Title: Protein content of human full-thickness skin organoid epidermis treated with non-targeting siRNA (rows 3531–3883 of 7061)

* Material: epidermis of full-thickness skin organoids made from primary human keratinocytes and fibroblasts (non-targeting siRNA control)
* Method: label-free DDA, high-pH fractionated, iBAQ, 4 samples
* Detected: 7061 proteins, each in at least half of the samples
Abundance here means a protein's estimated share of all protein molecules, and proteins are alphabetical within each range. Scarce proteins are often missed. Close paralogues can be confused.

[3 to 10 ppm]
* AAMDC [Q9H7C9]
* ACSF3 [Q4G176]
* ADAM15 [Q13444]
* ADGRG1 [Q9Y653]
* AFG2A [Q8NB90]
* AHCYL2 [Q96HN2]
* AKAP8 [O43823]
* ARAP1 [Q96P48]
* ARFGAP3 [Q9NP61]
* ARHGAP27 [Q6ZUM4]
* ARMC6 [Q6NXE6]
* B4GALT5 [O43286]
* BAK1 [Q16611]
* BCAR1 [P56945]
* BCAS2 [O75934]
* BCAS3 [Q9H6U6]
* BLOC1S3 [Q6QNY0]
* BLOC1S4 [Q9NUP1]
* BSDC1 [Q9NW68]
* CAB39L [Q9H9S4]
* CALCOCO1 [Q9P1Z2]
* CAMSAP3 [Q9P1Y5]
* CC2D1B [Q5T0F9]
* CCDC51 [Q96ER9]
* CDC42EP4 [Q9H3Q1]
* CDC73 [Q6P1J9]
* Cdh13 [Q9WTR5]
* CDK9 [P50750]
* CDS1 [Q92903]
* CGN [Q9P2M7]
* CHID1 [Q9BWS9]
* CHURC1 [Q8WUH1]
* CLCN7 [P51798]
* CLIC2 [O15247]
* CMC2 [Q9NRP2]
* CNOT10 [Q9H9A5]
* CNOT7 [Q9UIV1]
* COA7 [Q96BR5]
* COG7 [P83436]
* COPZ2 [Q9P299]
* CPSF2 [Q9P2I0]
* CRAT [P43155]
* CSTF2 [P33240]
* CSTF2T [Q9H0L4]
* CYTH1 [Q15438]
* CYTH2 [Q99418]
* DAPK2 [Q9UIK4]
* DCTPP1 [Q9H773]
* DDB2 [Q92466]
* DGKQ [P52824]
* DGLUCY [Q7Z3D6]
* DIS3L2 [Q8IYB7]
* DNAJC10 [Q8IXB1]
* DNTTIP2 [Q5QJE6]
* DOCK7 [Q96N67]
* DTNBP1 [Q96EV8]
* EBNA1BP2 [Q99848]
* ECSIT [Q9BQ95]
* EEFSEC [P57772]
* EFR3A [Q14156]
* EGLN1 [Q9GZT9]
* EIF2D [P41214]
* ELP2 [Q6IA86]
* EPHB3 [P54753]
* ERBIN [Q96RT1]
* FAM114A2 [Q9NRY5]
* FAM168B [A1KXE4]
* FAM177A1 [Q8N128]
* FAM210B [Q96KR6]
* FAM83G [A6ND36]
* FAM89A [Q96GI7]
* FDX1 [P10109]
* FGFR1OP2 [Q9NVK5]
* FHL3 [Q13643]
* FKBP11 [Q9NYL4]
* FOCAD [Q5VW36]
* FPGT [O14772]
* FYCO1 [Q9BQS8]
* GALK2 [Q01415]
* GALNT2 [Q10471]
* GALNT6 [Q8NCL4]
* GALT [P07902]
* GDA [Q9Y2T3]
* GHITM [Q9H3K2]
* GK/GK3 [P32189]
* GLA [P06280]
* GNPAT [O15228]
* GOLGA5 [Q8TBA6]
* GPAA1 [O43292]
* GPN1 [Q9HCN4]
* GTF2A1 [P52655]
* GUSB [P08236]
* H6PD [O95479]
* HARS2 [P49590]
* HEATR1 [Q9H583]
* HMGCR [P04035]
* HNRNPLL [Q8WVV9]
* HOMER2 [Q9NSB8]
* HOOK3 [Q86VS8]
* HTRA1 [F1N152]
* HTT [P42858]
* IBA57 [Q5T440]
* IFT27 [Q9BW83]
* IGF2R [P11717]
* IGFL1 [Q6UW32]
* IGSF3 [O75054]
* IKBIP [Q70UQ0]
* INIP [Q9NRY2]
* INTS9 [Q9NV88]
* IPO13 [O94829]
* ISCA2 [Q86U28]
* ITCH [Q96J02]
* JMJD6 [Q6NYC1]
* KCTD5 [Q9NXV2]
* KRT75 [O95678]
* LAGE3 [Q14657]
* LAS1L [Q9Y4W2]
* LDB1/LDB2 [Q86U70]
* LEMD3 [Q9Y2U8]
* LHPP [Q9H008]
* LLPH [Q9BRT6]
* LPCAT1 [Q8NF37]
* LPCAT3 [Q6P1A2]
* LPCAT4 [Q643R3]
* LRATD2 [Q96KN1]
* LRRC20 [Q8TCA0]
* LUC7L [Q9NQ29]
* LYAR [Q9NX58]
* MAP1LC3B/MAP1LC3B2 [Q9GZQ8]
* MAST4 [O15021]
* MBOAT2 [Q6ZWT7]
* MCEE [Q96PE7]
* MCM2 [P49736]
* MCM3 [P25205]
* MCM4 [P33991]
* MCM6 [Q14566]
* MCMBP [Q9BTE3]
* MED15 [Q96RN5]
* MED20 [Q9H944]
* METTL1 [Q9UBP6]
* METTL13 [Q8N6R0]
* Mgu [P10746]
* MMP14 [P50281]
* MRC2 [Q9UBG0]
* MTIF2 [P46199]
* MTMR1 [Q13613]
* N4BP1 [O75113]
* NAA40 [Q86UY6]
* NCBP1 [Q09161]
* NCBP2 [P52298]
* NCK2 [O43639]
* NDOR1 [Q9UHB4]
* NDUFAF3 [Q9BU61]
* NECAP1 [Q8NC96]
* NELFA [Q9H3P2]
* NES [P48681]
* NFIC [P08651]
* NFYC [Q13952]
* NMT2 [O60551]
* NOC2L [Q9Y3T9]
* NOL10 [Q9BSC4]
* NQO1 [P15559]
* NQO2 [P16083]
* NRM [Q8IXM6]
* NUB1 [Q9Y5A7]
* NUDT1 [P36639]
* NUDT3 [O95989]
* NUFIP2 [Q7Z417]
* NUP107 [P57740]
* NUP188 [Q5SRE5]
* NUP50 [Q9UKX7]
* OGFR [Q9NZT2]
* OSBPL3 [Q9H4L5]
* PACS1 [Q6VY07]
* PAK4 [O96013]
* PAPSS1 [O43252]
* PARD6B [Q9BYG5]
* PARN [O95453]
* PCDH1 [Q08174]
* PCYT2 [Q99447]
* PDIA5 [Q14554]
* PDSS2 [Q86YH6]
* PEDS1 [A5PLL7]
* PELO [Q9BRX2]
* PHLDA2 [Q53GA4]
* PHLDA3 [Q9Y5J5]
* PLCG1 [P19174]
* PLD3 [Q8IV08]
* PLPP6 [Q8IY26]
* PLXDC2 [Q6UX71]
* PNPLA4 [P41247]
* POLDIP3 [Q9BY77]
* POLR2E [P19388]
* POP4 [O95707]
* POU2F1 [P14859]
* PPFIA1 [Q13136]
* PPID [Q08752]
* PPIP5K2 [O43314]
* PPP4R2 [Q9NY27]
* PRPF3 [O43395]
* PRPF38A [Q8HXH6]
* PRPF38B [Q5VTL8]
* PRPF4 [O43172]
* PRR14L [Q5THK1]
* PRSS23 [O95084]
* PSMG2 [Q969U7]
* PSTPIP2 [Q9H939]
* PTPN23 [Q9H3S7]
* PTPRE [P23469]
* PUM1 [Q14671]
* PXN [P49023]
* PYCR1 [P32322]
* RABEP2 [Q9H5N1]
* RABGAP1 [Q9Y3P9]
* RABGEF1 [Q9UJ41]
* RANBP3 [Q9H6Z4]
* RBM17 [Q96I25]
* RBM42 [Q9BTD8]
* RCL1 [Q9Y2P8]
* RGL2 [O15211]
* RHBDF1 [Q96CC6]
* RINT1 [Q6NUQ1]
* RNF114 [Q9Y508]
* RNF126 [Q9BV68]
* ROMO1 [P60602]
* RPS6KB1 [P23443]
* RRP1 [P56182]
* RRP9 [O43818]
* RTL8C/RTL8B [A6ZKI3]
* RUFY2 [Q8WXA3]
* RXRA [P19793]
* SCAF4 [O95104]
* SCO1 [O75880]
* SCPEP1 [Q9HB40]
* SDR39U1 [Q9NRG7]
* SHTN1 [A0MZ66]
* SIAE [Q9HAT2]
* SLC35B2 [Q8TB61]
* SLMAP [Q14BN4]
* Smarcb1 [Q9Z0H3]
* SMN1 [Q16637]
* SMYD5 [Q6GMV2]
* SNX33 [Q8WV41]
* SORT1 [Q99523]
* SP100 [P23497]
* SPART [Q8N0X7]
* SPATS2L [Q9NUQ6]
* SPTLC2 [O15270]
* SRSF2 [Q01130]
* SRSF4 [Q08170]
* STK26 [Q9P289]
* STX17 [P56962]
* STXBP5 [Q5T5C0]
* SUMF1 [Q8NBK3]
* SUPT16H [Q9Y5B9]
* SUPT6H [Q7KZ85]
* SYNE2 [Q8WXH0]
* TAOK3 [Q9H2K8]
* TBC1D10A [Q9BXI6]
* TBK1 [Q9UHD2]
* TEX264 [Q9Y6I9]
* TGFB1 [P01137]
* THOC1 [Q96FV9]
* THOC2 [Q8NI27]
* THUMPD1 [Q9NXG2]
* TIMM22 [Q9Y584]
* TIMM29 [Q9BSF4]
* TIMP2 [P16035]
* TJP3 [O95049]
* TLE3 [Q04726]
* TM9SF1 [O15321]
* TMEM14C [Q9P0S9]
* TMEM214 [Q6NUQ4]
* TMEM263 [Q8WUH6]
* TMEM68 [Q96MH6]
* TMEM87A [Q8NBN3]
* TNFAIP8L3 [Q5GJ75]
* TNPO3 [Q9Y5L0]
* TOR1A [O14656]
* TP63 [Q9H3D4]
* TRAPPC11 [Q7Z392]
* TRIM33 [Q9UPN9]
* TRIM38 [O00635]
* TRIP4 [Q15650]
* TRMT6 [Q9UJA5]
* TRMT61A [Q96FX7]
* TRPM4 [Q8TD43]
* TSC22D4 [Q9Y3Q8]
* TTC39C [Q8N584]
* TTC4 [O95801]
* TXN2 [Q99757]
* TXNRD2 [Q9NNW7]
* UAP1 [Q16222]
* UBP1 [Q9NZI7]
* UCK2 [Q9BZX2]
* UPF2 [Q9HAU5]
* UPF3B [Q9BZI7]
* USP24 [Q9UPU5]
* UXT [Q9UBK9]
* VMA22 [Q96NT0]
* WDR44 [Q5JSH3]
* WDR47 [O94967]
* WDR5 [P61964]
* WDR75 [Q8IWA0]
* XRCC4 [Q13426]
* YME1L1 [Q96TA2]
* ZBTB7A [O95365]

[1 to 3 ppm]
* ACAA2 [P42765]
* ACYP1 [P07311]
* ADAM17 [P78536]
* AKAP8L [Q9ULX6]
* AQR [O60306]
* ATG16L1 [Q676U5]
* C1orf198 [Q9H425]
* CD63 [P08962]
* CHLSN [Q9BRJ6]
* COX19 [Q49B96]
* CPEB4 [Q17RY0]
* CPSF1 [Q10570]
* DOP1B [Q9Y3R5]
* EML3 [Q32P44]
* GOLPH3L [Q9H4A5]
* GRHL1 [Q9NZI5]
* HAX1 [O00165]
* IRAK4 [Q9NWZ3]
* KLHDC8B [Q8IXV7]
* Map3k7 [Q62073]
* MTSS1 [O43312]
* MXRA5 [Q9NR99]
* NEDD4 [P46934]
* NGLY1 [Q96IV0]
* NUP160 [Q12769]
* PDF [Q9HBH1]
* PDPR [Q8NCN5]
* PEX19 [P40855]
* PLEKHM1 [Q9Y4G2]
* POP1 [Q99575]
* PREPL [Q4J6C6]
* PRXL2B [Q8TBF2]
* PTER [Q96BW5]
* PTP4A2 [Q12974]
* RCE1 [Q9Y256]
* SIRT3 [Q9NTG7]
* SLC31A1 [O15431]
* SLFN5 [Q08AF3]
* SMARCD2 [Q92925]
* SMPD4 [Q9NXE4]
* TBC1D15 [Q8TC07]
* TGM5 [O43548]
* TRAPPC9 [Q96Q05]
* TRIR [Q9BQ61]
* UBTF [P17480]
* VPS35L [Q7Z3J2]